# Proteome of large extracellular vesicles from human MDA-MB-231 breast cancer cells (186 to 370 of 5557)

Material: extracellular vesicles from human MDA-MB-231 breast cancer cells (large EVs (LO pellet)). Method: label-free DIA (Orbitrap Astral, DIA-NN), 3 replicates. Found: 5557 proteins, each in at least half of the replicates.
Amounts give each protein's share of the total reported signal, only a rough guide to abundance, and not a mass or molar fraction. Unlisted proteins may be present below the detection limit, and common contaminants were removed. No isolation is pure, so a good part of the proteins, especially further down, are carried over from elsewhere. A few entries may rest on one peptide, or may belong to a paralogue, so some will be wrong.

RTN4 [Q9NQC3]: 890 ppm, known location: endoplasmic reticulum and cell membrane; ITGA2 [P17301]: 880 ppm, known location: membrane; TMEM33 [P57088]: 880 ppm, known location: endoplasmic reticulum and melanosome; FLNA [P21333]: 870 ppm, known location: cytoplasm and cell cortex; ANXA6 [P08133]: 850 ppm, known location: cytoplasm and melanosome; SERPINH1 [P50454]: 850 ppm, known location: endoplasmic reticulum; TPM3 [P06753]: 850 ppm, known location: cytoplasm and cytoskeleton; RPLP2 [P05387]: 840 ppm; RPN2 [P04844]: 840 ppm, known location: endoplasmic reticulum; CD59 [P13987]: 840 ppm, known location: cell membrane and secreted.
GLUD1 [P00367]: 840 ppm, known location: mitochondrion and endoplasmic reticulum; BCAP31 [P51572]: 830 ppm, known location: endoplasmic reticulum; CDC42 [P60953]: 830 ppm, known location: cell membrane and cytoplasm; SHMT2 [P34897]: 830 ppm, known location: mitochondrion and cytoplasm; COX7C [P15954]: 830 ppm, known location: mitochondrion; MGST2 [Q99735]: 830 ppm, known location: endoplasmic reticulum and microsome membrane; PGRMC2 [O15173]: 820 ppm, known location: membrane and nucleus; RPL12 [P30050]: 810 ppm, known location: cytoplasm; NPM1 [P06748]: 810 ppm, known location: nucleus and nucleolus; NCSTN [Q92542]: 810 ppm, known location: membrane and cytoplasmic vesicle membrane.
UBE2V1 [Q13404]: 810 ppm, known location: nucleus; SPCS1 [Q9Y6A9]: 810 ppm, known location: endoplasmic reticulum; SLC44A2 [Q8IWA5]: 800 ppm, known location: cell membrane and mitochondrion; GPN3 [Q9UHW5]: 800 ppm; UQCRC1 [P31930]: 780 ppm, known location: mitochondrion; PGK1 [P00558]: 780 ppm, known location: cytoplasm and cytosol; MT-CO2 [P00403]: 780 ppm, known location: mitochondrion; SFXN1 [Q9H9B4]: 770 ppm, known location: mitochondrion; TMED5 [Q9Y3A6]: 770 ppm, known location: endoplasmic reticulum and Golgi; TXNDC5 [Q8NBS9]: 770 ppm, known location: endoplasmic reticulum.
MTCH2 [Q9Y6C9]: 760 ppm, known location: mitochondrion; HACD3 [Q9P035]: 760 ppm, known location: endoplasmic reticulum; EZR [P15311]: 750 ppm, known location: apical cell membrane and cell projection; ATP6V0D1 [P61421]: 750 ppm, known location: membrane and lysosome; PRDX6 [P30041]: 750 ppm, known location: cytoplasm and lysosome; HYOU1 [Q9Y4L1]: 750 ppm, known location: endoplasmic reticulum; SLC2A3 [P11169]: 750 ppm, known location: cell membrane and perikaryon; ATP5F1B [P06576]: 740 ppm, known location: mitochondrion; SLC25A13 [Q9UJS0]: 740 ppm, known location: mitochondrion; H3-7 [Q5TEC6]: 740 ppm, known location: nucleus and chromosome.
CLTC [Q00610]: 740 ppm, known location: cytoplasmic vesicle membrane and membrane; ARF1 [P84077]: 740 ppm, known location: Golgi and synapse; ARF4 [P18085]: 730 ppm, known location: Golgi and membrane; MYL1 [P05976]: 730 ppm; CAPNS1 [P04632]: 720 ppm, known location: cytoplasm and cell membrane; STOML2 [Q9UJZ1]: 720 ppm, known location: cell membrane and mitochondrion; HSP90AB4P [Q58FF6]: 720 ppm, known location: cytoplasm; CYC1 [P08574]: 720 ppm, known location: mitochondrion; ANXA1 [P04083]: 720 ppm, known location: nucleus and cytoplasm; MVP [Q14764]: 720 ppm, known location: cytoplasm and nucleus.
IMMT [Q16891]: 710 ppm, known location: mitochondrion; ARPC4 [P59998]: 710 ppm, known location: cytoplasm and cytoskeleton; SLC25A11 [Q02978]: 700 ppm, known location: mitochondrion; VCL [P18206]: 700 ppm, known location: cell membrane and cell junction; ATP5MF [P56134]: 700 ppm, known location: mitochondrion; NNT [Q13423]: 700 ppm, known location: mitochondrion; FLOT1 [O75955]: 700 ppm, known location: cell membrane and endosome; VCP [P55072]: 690 ppm, known location: cytoplasm and cytosol; ANXA3 [P12429]: 690 ppm; DLST [P36957]: 690 ppm, known location: mitochondrion and nucleus.
CYB5R3 [P00387]: 680 ppm, known location: endoplasmic reticulum and mitochondrion; MYH9 [P35579]: 680 ppm, known location: cytoplasm and cytoskeleton; GNA11 [P29992]: 680 ppm, known location: cell membrane and cytoplasm; RCN1 [Q15293]: 670 ppm, known location: endoplasmic reticulum; C1QBP [Q07021]: 670 ppm, known location: mitochondrion and nucleus; MRPS16 [Q9Y3D3]: 660 ppm, known location: mitochondrion; SCARB2 [Q14108]: 660 ppm, known location: lysosome; EEF2 [P13639]: 650 ppm, known location: cytoplasm and nucleus; STIP1 [P31948]: 650 ppm, known location: cytoplasm and nucleus; RPL22 [P35268]: 640 ppm, known location: cytoplasm.
POTEF [A5A3E0]: 640 ppm, known location: cytoplasm and cell cortex; FAM53C [Q9NYF3]: 640 ppm; SEC61A1 [P61619]: 630 ppm, known location: endoplasmic reticulum; PSMA1 [P25786]: 630 ppm, known location: cytoplasm and nucleus; FKBP2 [P26885]: 630 ppm, known location: endoplasmic reticulum; ATP5PB [P24539]: 630 ppm, known location: mitochondrion; KIAA1549 [Q9HCM3]: 630 ppm, known location: membrane and cell projection; ACTBL2 [Q562R1]: 620 ppm, known location: cytoplasm and cytoskeleton; TMEM43 [Q9BTV4]: 620 ppm, known location: endoplasmic reticulum and nucleus; CD82 [P27701]: 620 ppm, known location: cell membrane and cytoplasmic vesicle.
ATP5PD [O75947]: 620 ppm, known location: mitochondrion; RHOA [P61586]: 610 ppm, known location: cell membrane and cytoplasm; ARL6IP5 [O75915]: 610 ppm, known location: endoplasmic reticulum and cell membrane; PGAM1 [P18669]: 600 ppm; RPS6 [P62753]: 600 ppm, known location: cytoplasm and nucleus; SDC1 [P18827]: 600 ppm, known location: membrane and secreted; NPTN [Q9Y639]: 590 ppm, known location: cell membrane and postsynaptic density; RPS18 [P62269]: 590 ppm, known location: cytoplasm; TXN [P10599]: 590 ppm, known location: nucleus and cytoplasm; MYH6 [P13533]: 590 ppm, known location: cytoplasm and myofibril.
LGALS3BP [Q08380]: 590 ppm, known location: secreted and extracellular space; PCYOX1 [Q9UHG3]: 590 ppm, known location: lysosome; SSBP1 [Q04837]: 590 ppm, known location: mitochondrion; OSTC [Q9NRP0]: 580 ppm, known location: endoplasmic reticulum and membrane; RPS25 [P62851]: 580 ppm, known location: cytoplasm; AHCY [P23526]: 580 ppm, known location: cytoplasm and melanosome; HSP90AA4P [Q58FG1]: 580 ppm, known location: cytoplasm; YWHAG [P61981]: 570 ppm, known location: cytoplasm and cytosol; KPNB1 [Q14974]: 570 ppm, known location: cytoplasm and nucleus; CHGA [P10645]: 570 ppm, known location: secreted and cytoplasmic vesicle.
ICAM1 [P05362]: 570 ppm, known location: membrane; TUBB [P07437]: 570 ppm, known location: cytoplasm and cytoskeleton; RAB14 [P61106]: 570 ppm, known location: recycling endosome and early endosome membrane; TMEM63A [O94886]: 570 ppm, known location: lysosome and early endosome membrane; CEPT1 [Q9Y6K0]: 570 ppm, known location: endoplasmic reticulum and nucleus; ECE1 [P42892]: 570 ppm, known location: cell membrane; YWHAQ [P27348]: 570 ppm, known location: cytoplasm; DPM1 [O60762]: 560 ppm, known location: endoplasmic reticulum; EMC1 [Q8N766]: 560 ppm, known location: endoplasmic reticulum; SDC4 [P31431]: 560 ppm, known location: membrane and secreted.
FKBP1A [P62942]: 560 ppm, known location: cytoplasm and cytosol; TSPAN3 [O60637]: 560 ppm, known location: membrane; IDH2 [P48735]: 550 ppm, known location: mitochondrion; TMX1 [Q9H3N1]: 550 ppm, known location: endoplasmic reticulum and mitochondrion; EPHA2 [P29317]: 550 ppm, known location: cell membrane and cell projection; SDCBP [O00560]: 550 ppm, known location: cell junction and focal adhesion; IKBIP [Q70UQ0]: 550 ppm, known location: endoplasmic reticulum; TMBIM1 [Q969X1]: 550 ppm, known location: membrane and lysosome; EHD1 [Q9H4M9]: 550 ppm, known location: recycling endosome membrane and early endosome membrane; IPO7 [O95373]: 540 ppm, known location: cytoplasm and nucleus.
RPS13 [P62277]: 540 ppm, known location: cytoplasm and nucleus; COX4I1 [P13073]: 540 ppm, known location: mitochondrion; ATP2B1 [P20020]: 540 ppm, known location: cell membrane and basolateral cell membrane; SURF4 [O15260]: 540 ppm, known location: endoplasmic reticulum and Golgi; RAB10 [P61026]: 540 ppm, known location: cytoplasmic vesicle membrane and Golgi; ZDHHC20 [Q5W0Z9]: 530 ppm, known location: Golgi and cell membrane; GNAS [P63092]: 530 ppm, known location: cell membrane; COX6C [P09669]: 530 ppm, known location: mitochondrion; TAF6 [P49848]: 530 ppm, known location: nucleus; EEF1G [P26641]: 530 ppm.
SPTAN1 [Q13813]: 530 ppm, known location: cytoplasm and cytoskeleton; MYO5A [Q9Y4I1]: 530 ppm; MACROH2A1 [O75367]: 520 ppm, known location: nucleus and chromosome; GNS [P15586]: 520 ppm, known location: lysosome; TUBB6 [Q9BUF5]: 520 ppm, known location: cytoplasm and cytoskeleton; LETM1 [O95202]: 520 ppm, known location: mitochondrion; SPCS2 [Q15005]: 520 ppm, known location: endoplasmic reticulum; TRAP1 [Q12931]: 510 ppm, known location: mitochondrion; ARPC3 [O15145]: 510 ppm, known location: cytoplasm and cytoskeleton; RAB1B [Q9H0U4]: 510 ppm, known location: cytoplasm and membrane.
HRAS [P01112]: 510 ppm, known location: cell membrane and Golgi; AK2 [P54819]: 510 ppm, known location: mitochondrion; LAMA5 [O15230]: 510 ppm, known location: secreted and extracellular space; DERL1 [Q9BUN8]: 510 ppm, known location: endoplasmic reticulum; ATP2A2 [P16615]: 500 ppm, known location: endoplasmic reticulum and sarcoplasmic reticulum membrane; HGFAC [Q04756]: 500 ppm, known location: secreted; TM9SF3 [Q9HD45]: 500 ppm, known location: membrane; KRT18 [P05783]: 500 ppm, known location: nucleus and cytoplasm; GDI2 [P50395]: 500 ppm, known location: cytoplasm and membrane; HK1 [P19367]: 490 ppm, known location: mitochondrion and cytoplasm.
ERLIN2 [O94905]: 490 ppm, known location: endoplasmic reticulum; NRAS [P01111]: 490 ppm, known location: cell membrane and Golgi; TALDO1 [P37837]: 490 ppm, known location: nucleus and cytoplasm; GOLGA7 [Q7Z5G4]: 490 ppm, known location: Golgi; MLEC [Q14165]: 480 ppm, known location: endoplasmic reticulum; PYGL [P06737]: 480 ppm, known location: cytoplasm and cytosol; TUBA4A [P68366]: 480 ppm, known location: cytoplasm and cytoskeleton; SERINC1 [Q9NRX5]: 480 ppm, known location: endoplasmic reticulum; PRDX3 [P30048]: 480 ppm, known location: mitochondrion and cytoplasm; PSMD8 [P48556]: 480 ppm.
CAPZA1 [P52907]: 480 ppm, known location: cytoplasm and cytoskeleton; STT3B [Q8TCJ2]: 480 ppm, known location: endoplasmic reticulum; UQCRB [P14927]: 470 ppm, known location: mitochondrion; ANP32B [Q92688]: 470 ppm, known location: nucleus and cytoplasm; NAP1L4 [Q99733]: 470 ppm, known location: nucleus and cytoplasm; CYB5B [O43169]: 470 ppm, known location: mitochondrion; LGALS1 [P09382]: 470 ppm, known location: secreted and extracellular space; NDUFS2 [O75306]: 470 ppm, known location: mitochondrion; BLMH [Q13867]: 470 ppm, known location: cytoplasm and cytoplasmic granule; SPCS3 [P61009]: 470 ppm, known location: endoplasmic reticulum.
VPS13A [Q96RL7]: 460 ppm, known location: mitochondrion and endoplasmic reticulum; AP2S1 [P53680]: 460 ppm, known location: cell membrane and membrane; TXNRD1 [Q16881]: 460 ppm, known location: cytoplasm and nucleus; LNPEP [Q9UIQ6]: 460 ppm, known location: cell membrane and secreted; RPS9 [P46781]: 450 ppm, known location: cytoplasm and nucleus; CCT4 [P50991]: 450 ppm, known location: cytoplasm and melanosome; NAMPT [P43490]: 450 ppm, known location: nucleus and cytoplasm; RP2 [O75695]: 450 ppm, known location: cell membrane and cell projection; UBA1 [P22314]: 450 ppm, known location: cytoplasm and mitochondrion; PTMS [P20962]: 450 ppm.
SLC25A1 [P53007]: 450 ppm, known location: mitochondrion; SFXN3 [Q9BWM7]: 450 ppm, known location: mitochondrion; TACSTD2 [P09758]: 450 ppm, known location: membrane; PLEC [Q15149]: 450 ppm, known location: cytoplasm and cytoskeleton; CCT7 [Q99832]: 440 ppm, known location: cytoplasm.